## Culture medium metabolites from Babesia divergens-infected versus uninfected human red blood cell cultures

Spent medium from human A+ erythrocyte cultures infected with Babesia divergens was compared with medium from uninfected erythrocytes incubated in parallel. Both were RPMI 1640 with human serum and hypoxanthine, and the infected cultures were sampled at about 40% parasitemia. Cell-free supernatants were profiled by capillary electrophoresis mass spectrometry.

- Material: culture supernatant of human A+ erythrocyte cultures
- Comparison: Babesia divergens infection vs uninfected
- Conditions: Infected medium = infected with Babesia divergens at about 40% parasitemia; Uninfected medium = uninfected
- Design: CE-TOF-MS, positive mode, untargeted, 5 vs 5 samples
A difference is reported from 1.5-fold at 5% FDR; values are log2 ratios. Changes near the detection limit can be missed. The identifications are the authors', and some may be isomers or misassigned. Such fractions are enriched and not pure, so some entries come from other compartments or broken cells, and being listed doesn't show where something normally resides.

Of 42 compounds tested, 3 were higher and 1 lower in “Infected medium” than in “Uninfected medium”.

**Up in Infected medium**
- Citrulline | +5.3, 5/5 agree
- Pyridoxine or Noradrenaline | +2.2, 5/5 agree
- Glycerophosphocholine | +1.6, 5/5 agree

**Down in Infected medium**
- Gly-Asn-His | -1.0, 5/5 agree

Citrulline accumulates strongly in medium from infected cultures, which suggests that arginine is converted to citrulline within the parasite–red cell system. Glycerophosphocholine, a phospholipid breakdown product, also rises. Red cells lysed during parasite egress may contribute part of these extracellular changes.